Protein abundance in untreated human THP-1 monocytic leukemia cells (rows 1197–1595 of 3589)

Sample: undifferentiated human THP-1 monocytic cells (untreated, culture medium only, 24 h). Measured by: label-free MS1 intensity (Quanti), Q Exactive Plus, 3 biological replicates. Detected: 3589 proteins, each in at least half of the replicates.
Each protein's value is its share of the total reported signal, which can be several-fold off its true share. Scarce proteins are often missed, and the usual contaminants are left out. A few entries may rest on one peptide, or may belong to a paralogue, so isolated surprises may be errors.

1197. Phosphatidylserine lipase ABHD16A (ABHD16A) [110 ppm]
1198. Glycerol-3-phosphate phosphatase (PGP) [110 ppm]
1199. Acetyl-CoA carboxylase 1 (ACACA/ACACB) [110 ppm]
1200. Golgi resident protein GCP60 (ACBD3) [110 ppm]
1201. DNA fragmentation factor subunit alpha (DFFA) [110 ppm]
1202. Ubiquitin carboxyl-terminal hydrolase 7 (USP7) [110 ppm]
1203. Fatty acid CoA ligase Acsl3 (ACSL3) [110 ppm]
1204. Thymosin beta-10 (TMSB10) [110 ppm]
1205. Proteasome subunit beta type-10 (PSMB10) [110 ppm]
1206. Vacuolar protein-sorting-associated protein 25 (VPS25) [110 ppm]
1207. Putative RNA-binding protein Luc7-like 2 (LUC7L2/FMC1) [110 ppm]
1208. Histone deacetylase 1 (HDAC1) [110 ppm]
1209. RNA polymerase II-associated protein 3 (RPAP3) [110 ppm]
1210. UPF0587 protein C1orf123 (CA123_HUMAN) [110 ppm]
1211. Ubiquitin-like-conjugating enzyme ATG3 (ATG3) [110 ppm]
1212. SH3 domain-containing kinase-binding protein 1 (SH3KBP1) [110 ppm]
1213. Mitochondrial inner membrane m-AAA protease component AFG3L2 (AFG3L2) [110 ppm]
1214. Glutaminase kidney isoform, mitochondrial (GLS) [110 ppm]
1215. Secretory carrier-associated membrane protein 3 (SCAMP3) [110 ppm]
1216. Pre-mRNA 3'-end-processing factor FIP1 (FIP1L1) [110 ppm]
1217. Dynactin subunit 2 (DCTN2) [110 ppm]
1218. ATP-dependent RNA helicase DDX19A (DDX19A/DDX19B) [110 ppm]
1219. Glyoxalase domain-containing protein 4 (GLOD4) [110 ppm]
1220. Enoyl-CoA hydratase, mitochondrial (ECHS1) [110 ppm]
1221. Nuclear pore complex protein Nup205 (NUP205) [110 ppm]
1222. Septin-11 (SEPTIN11) [110 ppm]
1223. cAMP-dependent protein kinase type II-alpha regulatory subunit (PRKAR2A) [110 ppm]
1224. Allograft inflammatory factor 1 (AIF1) [110 ppm]
1225. Importin subunit alpha-5 (KPNA1/KPNA6) [110 ppm]
1226. V-type proton ATPase subunit G 1 (ATP6V1G1) [110 ppm]
1227. V-type proton ATPase subunit D (ATP6V1D) [100 ppm]
1228. Acyl-coenzyme A thioesterase 1 (ACOT1/ACOT2) [100 ppm]
1229. Calcium-binding protein 39 (CAB39) [100 ppm]
1230. mRNA turnover protein 4 homolog (MRTO4) [100 ppm]
1231. Condensin complex subunit 1 (NCAPD2) [100 ppm]
1232. Pyruvate kinase PKM (PKM) [100 ppm]
1233. Putative ribosomal protein eL39-like 5 (RPL39P5/RPL39) [100 ppm]
1234. BUB3-interacting and GLEBS motif-containing protein ZNF207 (ZNF207) [100 ppm]
1235. Barrier-to-autointegration factor (BANF1) [100 ppm]
1236. BRO1 domain-containing protein BROX (BROX) [100 ppm]
1237. Membrane-associated progesterone receptor component 1 (PGRMC1) [100 ppm]
1238. ASNA_HUMAN [100 ppm]
1239. CUGBP Elav-like family member 2 (CELF2) [100 ppm]
1240. Signal transducer and activator of transcription 3 (STAT3) [100 ppm]
1241. Cleavage and polyadenylation specificity factor subunit 3 (CPSF3) [100 ppm]
1242. Endoribonuclease LACTB2 (LACTB2) [100 ppm]
1243. Mini-chromosome maintenance complex-binding protein (MCMBP) [100 ppm]
1244. Regulation of nuclear pre-mRNA domain-containing protein 1B (RPRD1B) [100 ppm]
1245. Nucleoporin p54 (NUP54) [100 ppm]
1246. V-type proton ATPase subunit d 1 (ATP6V0D1) [100 ppm]
1247. Casein kinase II subunit beta (CSNK2B) [100 ppm]
1248. Ubiquitin carboxyl-terminal hydrolase 10 (USP10) [100 ppm]
1249. Mitochondrial import receptor subunit TOM22 homolog (TOMM22) [100 ppm]
1250. Casein kinase II subunit alpha (CSNK2A1) [100 ppm]
1251. Adenosine 5'-monophosphoramidase HINT2 (HINT2) [100 ppm]
1252. Cytochrome c oxidase subunit NDUFA4 (NDUFA4) [100 ppm]
1253. Dihydrofolate reductase (DHFR) [100 ppm]
1254. Syntenin-1 (SDCBP) [100 ppm]
1255. UDP-glucose 6-dehydrogenase (UGDH) [100 ppm]
1256. C-Jun-amino-terminal kinase-interacting protein 4 (SPAG9/MAPK8IP3) [100 ppm]
1257. Small ribosomal subunit protein mS29 (DAP3) [100 ppm]
1258. CDGSH iron-sulfur domain-containing protein 2 (CISD2) [100 ppm]
1259. Vacuolar protein sorting-associated protein 4B (VPS4B) [100 ppm]
1260. Dolichol-phosphate mannosyltransferase subunit 1 (DPM1) [100 ppm]
1261. V-type proton ATPase subunit H (ATP6V1H) [100 ppm]
1262. Small ribosomal subunit protein uS14 (RPS29) [100 ppm]
1263. Symplekin (SYMPK) [100 ppm]
1264. Cytochrome b-c1 complex subunit 8 (UQCRQ) [100 ppm]
1265. Ethylmalonyl-CoA decarboxylase (ECHDC1) [100 ppm]
1266. Exportin-7 (XPO7) [100 ppm]
1267. DNA mismatch repair protein Msh2 (MSH2) [99 ppm]
1268. Nucleoside diphosphate kinase 3 (NME3) [99 ppm]
1269. Prefoldin subunit 3 (VBP1) [99 ppm]
1270. CCHC-type zinc finger nucleic acid binding protein (CNBP) [98 ppm]
1271. MOB kinase activator 1A (MOB1A/MOB1B) [98 ppm]
1272. GTP:AMP phosphotransferase AK3, mitochondrial (AK3) [98 ppm]
1273. Phosphatidylinositol transfer protein beta isoform (PITPNB) [98 ppm]
1274. Serine dehydratase-like (SDSL) [98 ppm]
1275. Cathepsin D (CTSD) [97 ppm]
1276. 26S proteasome non-ATPase regulatory subunit 5 (PSMD5) [97 ppm]
1277. Protein transport protein Sec61 subunit alpha isoform 1 (SEC61A1/SEC61A2) [97 ppm]
1278. Histone deacetylase complex subunit SAP18 (SAP18) [97 ppm]
1279. Small ribosomal subunit protein uS19 (RPS15) [97 ppm]
1280. Solute carrier family 2, facilitated glucose transporter member 5 (SLC2A5) [97 ppm]
1281. Pyrroline-5-carboxylate reductase 2 (PYCR2) [97 ppm]
1282. Tyrosine-protein phosphatase non-receptor type 12 (PTPN12) [96 ppm]
1283. Pescadillo homolog (PES1/ATG9B) [96 ppm]
1284. Polyadenylate-binding protein 2 (PABPN1) [96 ppm]
1285. BolA-like protein 2 (BOLA2) [96 ppm]
1286. Interferon-induced 35 kDa protein (IFI35) [96 ppm]
1287. 5'-deoxynucleotidase HDDC2 (HDDC2) [96 ppm]
1288. Proteasome subunit beta type-9 (PSMB9) [96 ppm]
1289. Glia maturation factor beta (GMFB) [95 ppm]
1290. Dual specificity mitogen-activated protein kinase kinase 2 (MAP2K2) [95 ppm]
1291. Myocyte-specific enhancer factor 2D (MEF2D) [95 ppm]
1292. N-alpha-acetyltransferase 38, NatC auxiliary subunit (NAA38) [95 ppm]
1293. Platelet-activating factor acetylhydrolase IB subunit alpha1 (PAFAH1B3) [95 ppm]
1294. Pentatricopeptide repeat-containing protein 1, mitochondrial (PTCD1/ATP5MF) [95 ppm]
1295. ETS-related transcription factor Elf-1 (ELF1) [95 ppm]
1296. Hydroxymethylglutaryl-CoA synthase, cytoplasmic (HMGCS1/HMGCS2) [94 ppm]
1297. Ubiquitin-fold modifier 1 (UFM1) [94 ppm]
1298. Zinc finger protein ubi-d4 (DPF2) [94 ppm]
1299. 3-ketoacyl-CoA thiolase, mitochondrial (ACAA2) [94 ppm]
1300. Alpha-N-acetylgalactosaminidase (NAGA) [94 ppm]
1301. Surfeit locus protein 4 (SURF4) [94 ppm]
1302. Secretory carrier-associated membrane protein 2 (SCAMP2) [94 ppm]
1303. Serine/threonine-protein phosphatase PGAM5, mitochondrial (PGAM5) [94 ppm]
1304. ADP-ribosyl cyclase/cyclic ADP-ribose hydrolase 1 (CD38) [94 ppm]
1305. Importin subunit alpha-3 (KPNA4) [94 ppm]
1306. Glutamate dehydrogenase 1, mitochondrial (GLUD1) [93 ppm]
1307. Mitochondrial import receptor subunit TOM40 homolog (TOMM40) [93 ppm]
1308. NEDD8-activating enzyme E1 catalytic subunit (UBA3) [93 ppm]
1309. SWI/SNF-related matrix-associated actin-dependent regulator of chromatin subfamily A member 2 (SMARCA2) [93 ppm]
1310. F-box-like/WD repeat-containing protein TBL1XR1 (TBL1XR1/TBL1X/TBL1Y) [93 ppm]
1311. Aspartate--tRNA ligase, mitochondrial (DARS2) [93 ppm]
1312. Dihydrolipoyllysine-residue acetyltransferase component of pyruvate dehydrogenase complex, mitochondrial (DLAT) [93 ppm]
1313. Thioredoxin domain-containing protein 17 (TXNDC17) [93 ppm]
1314. Protein disulfide-isomerase A5 (PDIA5) [92 ppm]
1315. NPC intracellular cholesterol transporter 2 (NPC2) [92 ppm]
1316. 5'-3' exonuclease PLD4 (PLD4) [92 ppm]
1317. Lanosterol synthase (C9J315) [92 ppm]
1318. Cleavage and polyadenylation specificity factor subunit 7 (CPSF7) [91 ppm]
1319. F-box/WD repeat-containing protein 7 (FBXW7) [91 ppm]
1320. DDRGK domain-containing protein 1 (DDRGK1) [91 ppm]
1321. NEDD8-activating enzyme E1 regulatory subunit (NAE1) [91 ppm]
1322. Enoyl-CoA delta isomerase 1, mitochondrial (ECI1) [91 ppm]
1323. Protein transport protein Sec61 subunit beta (SEC61B) [91 ppm]
1324. Exosome complex component 10 (EXOSC10) [91 ppm]
1325. Flavin reductase (NADPH) (BLVRB) [91 ppm]
1326. Guanine nucleotide-binding protein G(i) subunit alpha-3 (GNAI3) [90 ppm]
1327. Inhibitor of nuclear factor kappa-B kinase subunit beta (IKBKB) [90 ppm]
1328. RNA-binding protein RO60 (RO60) [89 ppm]
1329. Platelet-activating factor acetylhydrolase IB subunit beta (PAFAH1B1) [89 ppm]
1330. Beta-glucuronidase (GUSB) [89 ppm]
1331. Sorbitol dehydrogenase (SORD) [89 ppm]
1332. Cellular retinoic acid-binding protein 1 (CRABP1) [88 ppm]
1333. Gamma-glutamyl hydrolase (GGH) [88 ppm]
1334. RNA 3'-terminal phosphate cyclase (RTCA) [88 ppm]
1335. Docking protein 2 (DOK2) [88 ppm]
1336. Prefoldin subunit 4 (PFDN4) [88 ppm]
1337. Adenosine kinase (ADK) [88 ppm]
1338. Calpastatin (CAST) [87 ppm]
1339. DnaJ homolog subfamily C member 9 (DNAJC9) [87 ppm]
1340. Exportin-5 (XPO5) [87 ppm]
1341. Endoplasmic reticulum transmembrane helix translocase (ATP13A1) [87 ppm]
1342. TBC1 domain family member 5 (TBC1D5) [86 ppm]
1343. Methionine aminopeptidase 2 (METAP2) [86 ppm]
1344. Heterogeneous nuclear ribonucleoprotein K (HNRNPK) [86 ppm]
1345. Poly(U)-binding-splicing factor PUF60 (PUF60) [86 ppm]
1346. Lysophosphatidylcholine acyltransferase 2 (LPCAT2) [86 ppm]
1347. BOS complex subunit NCLN (NCLN) [86 ppm]
1348. Eukaryotic translation initiation factor 3 subunit H (EIF3H) [85 ppm]
1349. Protein PRRC2C (PRRC2C) [85 ppm]
1350. Opioid growth factor receptor (OGFR) [85 ppm]
1351. Intermembrane lipid transfer protein VPS13C (VPS13C) [85 ppm]
1352. Sorting and assembly machinery component 50 homolog (SAMM50) [85 ppm]
1353. tRNA N6-adenosine threonylcarbamoyltransferase (OSGEP) [85 ppm]
1354. Ras-related protein Rab-27A (RAB27A/RAB27B) [85 ppm]
1355. RNA-binding protein 8A (RBM8A) [85 ppm]
1356. Lysine-specific histone demethylase 1A (KDM1A) [85 ppm]
1357. NF-kappa-B essential modulator (IKBKG) [85 ppm]
1358. DnaJ homolog subfamily C member 3 (DNAJC3) [85 ppm]
1359. Developmentally-regulated GTP-binding protein 1 (DRG1) [84 ppm]
1360. Glycogen phosphorylase, brain form (PYGB) [84 ppm]
1361. E3 ubiquitin-protein ligase UBR4 (UBR4) [84 ppm]
1362. Methionine aminopeptidase 1 (H0YAI3) [84 ppm]
1363. Stromal interaction molecule 1 (STIM1) [84 ppm]
1364. Integrin-linked kinase-associated serine/threonine phosphatase 2C (ILKAP) [84 ppm]
1365. Cytoskeleton-associated protein 5 (CKAP5) [84 ppm]
1366. Actin-like protein 6A (ACTL6A/ACTL6B) [84 ppm]
1367. GRIP1-associated protein 1 (GRIPAP1) [84 ppm]
1368. Sorting nexin-6 (SNX6) [84 ppm]
1369. Dual specificity protein phosphatase 23 (DUSP23) [84 ppm]
1370. Protein RRP5 homolog (PDCD11) [84 ppm]
1371. Mitochondrial-processing peptidase subunit beta (PMPCB) [84 ppm]
1372. DNA mismatch repair protein Msh6 (MSH6) [83 ppm]
1373. Protein Niban (H0Y7M9) [83 ppm]
1374. Putative inactive carboxylesterase 4 (CES1P1) [83 ppm]
1375. CD63 antigen (CD63) [83 ppm]
1376. C-terminal-binding protein 1 (CTBP1/CTBP2) [83 ppm]
1377. Ras-related protein Rap-1b (RAP1B/RAP1BL) [83 ppm]
1378. GTPase-activating protein and VPS9 domain-containing protein 1 (GAPVD1) [82 ppm]
1379. Peptidyl-prolyl cis-trans isomerase FKBP2 (FKBP2) [82 ppm]
1380. Stimulator of interferon genes protein (STING1) [82 ppm]
1381. Poly(rC)-binding protein 2 (PCBP2) [82 ppm]
1382. Eukaryotic translation initiation factor 3 subunit K (EIF3K) [82 ppm]
1383. Protein transport protein Sec24C (SEC24C) [82 ppm]
1384. Dual specificity protein phosphatase 3 (DUSP3) [82 ppm]
1385. Interferon regulatory factor 5 (IRF5) [82 ppm]
1386. Cell division cycle and apoptosis regulator protein 1 (CCAR1) [82 ppm]
1387. A-kinase anchor protein 9 (AKAP9) [82 ppm]
1388. Protein transport protein Sec23B (SEC23B) [81 ppm]
1389. Pre-mRNA-processing factor 40 homolog A (PRPF40A) [81 ppm]
1390. Asparagine synthetase [glutamine-hydrolyzing] (ASNS) [81 ppm]
1391. Ras-related protein Rab-32 (RAB32) [81 ppm]
1392. U6 snRNA-associated Sm-like protein LSm1 (LSM1) [81 ppm]
1393. Large ribosomal subunit protein bL9m (MRPL9) [81 ppm]
1394. AP-1 complex subunit gamma-1 (AP1G1) [81 ppm]
1395. H/ACA ribonucleoprotein complex subunit 1 (GAR1) [81 ppm]
1396. Constitutive coactivator of PPAR-gamma-like protein 1 (FAM120A/FAM120A2P) [81 ppm]
1397. Tubulin-folding cofactor B (TBCB) [81 ppm]
1398. Kinesin-like protein KIF2C (KIF2C/KIF2B) [81 ppm]
1399. C-myc promoter-binding protein (DENND4A) [80 ppm]
1400. High affinity immunoglobulin epsilon receptor subunit gamma (FCER1G) [80 ppm]
1401. SNW domain-containing protein 1 (SNW1) [80 ppm]
1402. Cytosolic acyl coenzyme A thioester hydrolase (ACOT7) [80 ppm]
1403. Mitochondrial chaperone BCS1 (BCS1L) [80 ppm]
1404. Pyridoxine-5'-phosphate oxidase (PNPO) [80 ppm]
1405. Cytoplasmic dynein 1 intermediate chain 2 (DYNC1I2) [80 ppm]
1406. Mitochondrial dicarboxylate carrier (SLC25A10) [80 ppm]
1407. Pericentriolar material 1 protein (PCM1) [80 ppm]
1408. Monocarboxylate transporter 1 (SLC16A1) [80 ppm]
1409. Cytochrome b-245 light chain (CYBA) [80 ppm]
1410. YTH domain-containing family protein 3 (YTHDF3) [79 ppm]
1411. Bromodomain adjacent to zinc finger domain protein 1A (BAZ1A) [79 ppm]
1412. Lysine-specific demethylase 3B (KDM3B) [79 ppm]
1413. Luc7-like protein 3 (LUC7L3) [79 ppm]
1414. Signal peptidase complex catalytic subunit SEC11A (SEC11A/SEC11B) [79 ppm]
1415. c-Myc-binding protein (MYCBP) [79 ppm]
1416. Glutamate-rich WD repeat-containing protein 1 (GRWD1/TRAF7) [79 ppm]
1417. Serine/threonine-protein phosphatase PP1-gamma catalytic subunit (PPP1CC) [78 ppm]
1418. Nicastrin (NCSTN) [78 ppm]
1419. Tensin-3 (TNS3/TNS1) [78 ppm]
1420. Lysozyme C (LYZ) [78 ppm]
1421. KH domain-containing RNA-binding protein QKI (QKI) [78 ppm]
1422. 2',3'-cyclic-nucleotide 3'-phosphodiesterase (CNP) [78 ppm]
1423. Serine/threonine-protein kinase 4 (STK4) [78 ppm]
1424. Myristoylated alanine-rich C-kinase substrate (MARCKS) [78 ppm]
1425. Clathrin light chain B (CLTB) [78 ppm]
1426. Scaffold attachment factor B1 (SAFB) [77 ppm]
1427. Multifunctional methyltransferase subunit TRM112-like protein (TRMT112) [77 ppm]
1428. Phosphomevalonate kinase (PMVK) [77 ppm]
1429. Polyribonucleotide nucleotidyltransferase 1, mitochondrial (PNPT1) [77 ppm]
1430. Hexokinase-1 (HK1/HKDC1) [77 ppm]
1431. Hexokinase-3 (HK3) [77 ppm]
1432. Transcription factor p65 (RELA) [77 ppm]
1433. Glucosamine-6-phosphate deaminase 1 (GNPDA1/GNPDA2) [77 ppm]
1434. Ubiquitin carboxyl-terminal hydrolase isozyme L3 (UCHL3) [76 ppm]
1435. Zinc finger CCCH domain-containing protein 14 (ZC3H14/RAD54B) [76 ppm]
1436. Hippocalcin-like protein 1 (HPCAL1/HPCA/NCALD) [76 ppm]
1437. Ras suppressor protein 1 (RSU1) [76 ppm]
1438. SLIT-ROBO Rho GTPase-activating protein 2 (SRGAP2/SRGAP1/SRGAP2C) [76 ppm]
1439. RNA-binding protein FXR1 (FXR1) [76 ppm]
1440. RNA-binding protein 28 (RBM28) [76 ppm]
1441. AP-3 complex subunit delta-1 (AP3D1) [76 ppm]
1442. Zinc finger CCCH domain-containing protein 11A (ZC3H11A) [76 ppm]
1443. Mitochondrial import inner membrane translocase subunit TIM50 (TIMM50) [75 ppm]
1444. Copine-3 (CPNE3) [75 ppm]
1445. Cyclin-dependent kinase 11A (CDK11A/CDK11B) [75 ppm]
1446. IST1 homolog (IST1) [75 ppm]
1447. Calcium/calmodulin-dependent protein kinase type II subunit delta (CAMK2D/CAMK2A/CAMK2B) [75 ppm]
1448. Serine/arginine-rich splicing factor 11 (SRSF11) [75 ppm]
1449. Syntaxin-7 (STX7) [75 ppm]
1450. Tumor protein D52 (TPD52) [75 ppm]
1451. Cyclin-dependent kinase 4 inhibitor C (CDKN2C) [74 ppm]
1452. Tyrosine--tRNA ligase, mitochondrial (YARS2) [74 ppm]
1453. SWI/SNF-related matrix-associated actin-dependent regulator of chromatin subfamily D member 2 (SMARCD2/SMARCD3) [74 ppm]
1454. Dynactin subunit 1 (DCTN1) [74 ppm]
1455. Ras-related protein Rab-21 (RAB21) [74 ppm]
1456. Exosome complex component MTR3 (EXOSC6) [74 ppm]
1457. Condensin complex subunit 3 (NCAPG) [74 ppm]
1458. Aladin (AAAS) [73 ppm]
1459. U6 snRNA-associated Sm-like protein LSm6 (LSM6) [73 ppm]
1460. TRAF3-interacting JNK-activating modulator (TRAF3IP3) [73 ppm]
1461. Adaptin ear-binding coat-associated protein 2 (NECAP2/NECAP1) [73 ppm]
1462. WD repeat-containing protein 36 (WDR36) [73 ppm]
1463. Nucleoporin Nup43 (NUP43) [73 ppm]
1464. Serine/threonine-protein kinase Nek9 (NEK9) [73 ppm]
1465. GEM-interacting protein (GMIP) [73 ppm]
1466. AP-3 complex subunit beta-1 (AP3B1) [73 ppm]
1467. Alpha-galactosidase A (GLA) [73 ppm]
1468. Ribonuclease UK114 (H0YB34) [73 ppm]
1469. Beta-galactosidase (GLB1/GLB1L) [73 ppm]
1470. Methylcrotonoyl-CoA carboxylase beta chain, mitochondrial (MCCC2) [73 ppm]
1471. Large ribosomal subunit protein uL15m (MRPL15) [72 ppm]
1472. Eukaryotic translation initiation factor 1b (EIF1B/EIF1) [72 ppm]
1473. Methylmalonate-semialdehyde/malonate-semialdehyde dehydrogenase [acylating], mitochondrial (ALDH6A1/UGCG) [72 ppm]
1474. Serine/threonine-protein phosphatase 6 catalytic subunit (PPP6C) [72 ppm]
1475. Geranylgeranyl pyrophosphate synthase (GGPS1) [72 ppm]
1476. Charged multivesicular body protein 4b (CHMP4B) [72 ppm]
1477. Protein PRRC2A (PRRC2A) [72 ppm]
1478. Translation initiation factor eIF2B subunit gamma (EIF2B3) [72 ppm]
1479. Ran-binding protein 3 (RANBP3) [72 ppm]
1480. Cell division cycle protein 20 homolog (CDC20) [71 ppm]
1481. Actin-related protein 2/3 complex subunit 5-like protein (ARPC5L) [71 ppm]
1482. 1-phosphatidylinositol 4,5-bisphosphate phosphodiesterase beta-2 (PLCB2) [71 ppm]
1483. U4/U6.U5 tri-snRNP-associated protein 1 (SART1) [71 ppm]
1484. Serine/threonine-protein kinase TAO3 (TAOK3/TAOK1) [71 ppm]
1485. Apoptosis regulator BAX (BAX) [71 ppm]
1486. Parafibromin (CDC73) [71 ppm]
1487. WAS/WASL-interacting protein family member 1 (WIPF1) [71 ppm]
1488. Neural cell adhesion molecule 2 (NCAM2) [71 ppm]
1489. Epidermal growth factor receptor substrate 15 (EPS15) [71 ppm]
1490. RNA-binding protein 15 (RBM15) [71 ppm]
1491. Nuclear inhibitor of protein phosphatase 1 (PPP1R8) [71 ppm]
1492. Trafficking protein particle complex subunit 3 (TRAPPC3) [71 ppm]
1493. Ribose-phosphate pyrophosphokinase 2 (PRPS2) [71 ppm]
1494. SWI/SNF complex subunit SMARCC1 (SMARCC1) [70 ppm]
1495. 14 kDa phosphohistidine phosphatase (PHPT1) [70 ppm]
1496. ATP-binding cassette sub-family D member 3 (ABCD3) [70 ppm]
1497. Tapasin (TAPBP) [70 ppm]
1498. Isovaleryl-CoA dehydrogenase, mitochondrial (IVD) [70 ppm]
1499. Jupiter microtubule associated homolog 2 (JPT2) [70 ppm]
1500. Cytochrome c oxidase assembly factor 6 homolog (COA6) [70 ppm]
1501. Transforming protein RhoA (RHOA) [70 ppm]
1502. Gametocyte-specific factor 1 (GTSF1) [70 ppm]
1503. Serine/threonine-protein kinase 25 (STK25) [69 ppm]
1504. COP9 signalosome complex subunit 2 (COPS2) [69 ppm]
1505. Protein unc-45 homolog A (UNC45A) [69 ppm]
1506. Ribose-phosphate pyrophosphokinase 1 (PRPS1) [69 ppm]
1507. Dolichyl-diphosphooligosaccharide--protein glycosyltransferase subunit STT3B (STT3B) [69 ppm]
1508. Peroxisomal bifunctional enzyme (EHHADH) [69 ppm]
1509. UDP-N-acetylglucosamine--peptide N-acetylglucosaminyltransferase 110 kDa subunit (OGT) [69 ppm]
1510. Exosome complex exonuclease RRP44 (DIS3) [69 ppm]
1511. N-alpha-acetyltransferase 50 (NAA50) [69 ppm]
1512. Voltage-gated monoatomic cation channel TMEM109 (TMEM109) [69 ppm]
1513. Nuclear pore glycoprotein p62 (NUP62) [69 ppm]
1514. Cytochrome c oxidase subunit 7A2, mitochondrial (COX7A2) [68 ppm]
1515. ATP-dependent RNA helicase DDX24 (DDX24) [68 ppm]
1516. Ras-related protein Rab-1B (RAB1B/RAB1C) [68 ppm]
1517. Cytoplasmic FMR1-interacting protein 1 (CYFIP1/CYFIP2) [68 ppm]
1518. Rho guanine nucleotide exchange factor 6 (ARHGEF6) [68 ppm]
1519. Linker for activation of T-cells family member 2 (LAT2) [68 ppm]
1520. Nuclear pore complex protein Nup214 (NUP214) [67 ppm]
1521. Syntaxin-binding protein 3 (STXBP3) [67 ppm]
1522. Importin subunit alpha-4 (KPNA3) [67 ppm]
1523. Replication protein A 32 kDa subunit (RPA2) [67 ppm]
1524. ATP-binding cassette sub-family F member 3 (ABCF3) [67 ppm]
1525. Gamma-glutamylcyclotransferase (GGCT) [67 ppm]
1526. Large ribosomal subunit protein eL33 (RPL35A) [67 ppm]
1527. UPF0568 protein C14orf166 (G3V4C6) [67 ppm]
1528. Guanine nucleotide-binding protein G(I)/G(S)/G(T) subunit beta-2 (GNB2) [67 ppm]
1529. S-adenosylhomocysteine hydrolase-like protein 1 (AHCYL1/AHCYL2) [67 ppm]
1530. Protein PML (PML) [67 ppm]
1531. Protein FAM203B (E9PIX0) [67 ppm]
1532. H/ACA ribonucleoprotein complex subunit 2 (NHP2) [66 ppm]
1533. U1 small nuclear ribonucleoprotein A (SNRPA) [66 ppm]
1534. Serine/arginine-rich splicing factor 4 (SRSF4) [66 ppm]
1535. Transmembrane protein 33 (TMEM33) [66 ppm]
1536. Protein phosphatase 1 regulatory subunit 7 (PPP1R7) [66 ppm]
1537. N-acylneuraminate cytidylyltransferase (CMAS) [66 ppm]
1538. Phosphatidylinositol 3,4,5-trisphosphate-dependent Rac exchanger 1 protein (PREX1) [66 ppm]
1539. Glycogen debranching enzyme (AGL) [66 ppm]
1540. pre-rRNA 2'-O-ribose RNA methyltransferase FTSJ3 (FTSJ3) [66 ppm]
1541. PDZ and LIM domain protein 7 (PDLIM7) [65 ppm]
1542. Prolactin regulatory element-binding protein (B5MC98) [65 ppm]
1543. Succinate--CoA ligase [ADP-forming] subunit beta, mitochondrial (SUCLA2) [65 ppm]
1544. Glycogen [starch] synthase, muscle (GYS1) [65 ppm]
1545. Gem-associated protein 4 (GEMIN4) [65 ppm]
1546. Protein Hikeshi (HIKESHI) [65 ppm]
1547. Mitogen-activated protein kinase 14 (MAPK14) [65 ppm]
1548. PH-interacting protein (PHIP/BRWD1) [65 ppm]
1549. Condensin complex subunit 2 (NCAPH) [65 ppm]
1550. DnaJ homolog subfamily B member 1 (DNAJB1) [64 ppm]
1551. Annexin A7 (ANXA7) [64 ppm]
1552. Ubiquitin-like FUBI-ribosomal protein eS30 fusion protein (FAU) [64 ppm]
1553. Destrin (DSTN) [64 ppm]
1554. PAT complex subunit CCDC47 (CCDC47) [64 ppm]
1555. U2 snRNP-associated SURP motif-containing protein (U2SURP) [64 ppm]
1556. THO complex subunit 2 (THOC2) [64 ppm]
1557. Cingulin (CGN) [63 ppm]
1558. Neutral amino acid transporter A (SLC1A4) [63 ppm]
1559. Interferon-induced, double-stranded RNA-activated protein kinase (EIF2AK2) [63 ppm]
1560. Ribosome biogenesis regulatory protein homolog (RRS1) [63 ppm]
1561. Protein ELYS (AHCTF1) [63 ppm]
1562. Oxysterol-binding protein 1 (OSBP/OSBP2) [63 ppm]
1563. Lysosome membrane protein 2 (SCARB2) [63 ppm]
1564. Tether containing UBX domain for GLUT4 (ASPSCR1) [63 ppm]
1565. ER membrane protein complex subunit 1 (EMC1) [63 ppm]
1566. Beta-1-syntrophin (SNTB1) [63 ppm]
1567. AP2-associated protein kinase 1 (AAK1) [63 ppm]
1568. Partner of Y14 and mago (WIBG_HUMAN) [63 ppm]
1569. Protein disulfide-isomerase TMX3 (TMX3) [63 ppm]
1570. Rab GDP dissociation inhibitor alpha (GDI1) [62 ppm]
1571. Golgi apparatus protein 1 (GLG1) [62 ppm]
1572. CD70 antigen (CD70) [62 ppm]
1573. Kinesin light chain 1 (KLC1) [62 ppm]
1574. TBC1 domain family member 13 (TBC1D13) [62 ppm]
1575. UDP-N-acetylhexosamine pyrophosphorylase-like protein 1 (UAP1L1) [62 ppm]
1576. Serine/threonine-protein phosphatase 6 regulatory subunit 1 (PPP6R1) [62 ppm]
1577. Serine/threonine-protein phosphatase PP1-alpha catalytic subunit (PPP1CA) [62 ppm]
1578. Ubiquitin-associated protein 2 (UBAP2) [62 ppm]
1579. RNA-binding protein 12B (RBM12B) [62 ppm]
1580. 3'(2'),5'-bisphosphate nucleotidase 1 (BPNT1) [62 ppm]
1581. COP9 signalosome complex subunit 6 (COPS6) [62 ppm]
1582. Transcriptional activator protein Pur-alpha (PURA) [61 ppm]
1583. Rab-like protein 6 (RABL6) [61 ppm]
1584. Up-regulated during skeletal muscle growth protein 5 (USMG5_HUMAN) [61 ppm]
1585. U6 snRNA-associated Sm-like protein LSm7 (LSM7) [61 ppm]
1586. Choline-phosphate cytidylyltransferase A (PCYT1A/PCYT1B) [61 ppm]
1587. Heparan-alpha-glucosaminide N-acetyltransferase (HGSNAT) [61 ppm]
1588. Ribosomal protein S6 kinase alpha-3 (RPS6KA3) [61 ppm]
1589. Ubiquitin-like modifier-activating enzyme ATG7 (ATG7) [61 ppm]
1590. 26S proteasome non-ATPase regulatory subunit 10 (PSMD10) [61 ppm]
1591. Inosine-5'-monophosphate dehydrogenase 1 (IMPDH1) [61 ppm]
1592. Splicing factor 3B subunit 4 (SF3B4) [61 ppm]
1593. Diacylglycerol O-acyltransferase 1 (DGAT1) [61 ppm]
1594. Histone H1.0 (H1-0) [61 ppm]
1595. GTP-binding protein 4 (GTPBP4) [60 ppm]